## Methyl ferulate

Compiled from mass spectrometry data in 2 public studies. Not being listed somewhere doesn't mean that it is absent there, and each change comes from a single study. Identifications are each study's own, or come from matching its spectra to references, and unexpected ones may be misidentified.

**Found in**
several tissues (Allium macrostemon); 1 study
plant tissue (Amorpha fruticosa); 1 study
plant tissue (Arundina graminifolia); 1 study
several tissues (Callistemon rigidus); 1 study
plant tissue (Cercis glabra); 1 study
plant tissue (Clematis chinensis); 1 study
plant tissue (Coptis chinensis); 1 study
mother bulb (Corydalis yanhusuo); 1 study
son bulb (Corydalis yanhusuo); 1 study
whole plant (Leonurus japonicus); 1 study
plant tissue (Nerium oleander); 1 study
mixed tissues (Oryza sativa); 1 study
plant tissue (Persicaria chinensis); 1 study
plant tissue (Platycodon grandiflorus); 1 study
plant tissue (Pleuropterus multiflorus); 1 study
several tissues (Punica granatum); 1 study
plant tissue (Robinia pseudoacacia); 1 study
plant tissue (Rosa multiflora); 1 study
plant tissue (Rostellularia procumbens); 1 study
plant tissue (Selaginella moellendorffii); 1 study
plant tissue (Stemona japonica); 1 study